## dual specificity phosphatase 29 (DUSP29), Sus scrofa

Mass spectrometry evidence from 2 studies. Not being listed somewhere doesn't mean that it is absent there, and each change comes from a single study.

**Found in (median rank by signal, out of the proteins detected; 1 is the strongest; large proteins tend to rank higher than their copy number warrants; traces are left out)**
- skeletal muscle	rank 800 of 3000 (1 study)
- longissimus dorsi muscle	rank 2300 of 5100 (1 study)

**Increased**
- 6 months vs 0 months old, large-body Lijiang pigs [longissimus dorsi muscle of large-body Lijiang pigs]: 4x (n=3)
- 6 months vs 0 months old, small-body Lijiang pigs [longissimus dorsi muscle of small-body Lijiang pigs]: 3.4x (n=3)

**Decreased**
- Duchenne muscular dystrophy model (DMD exon 52 deletion) vs wild type [skeletal muscle (tibialis cranialis) of 3.5-month-old pigs]: 2.6x (n=3)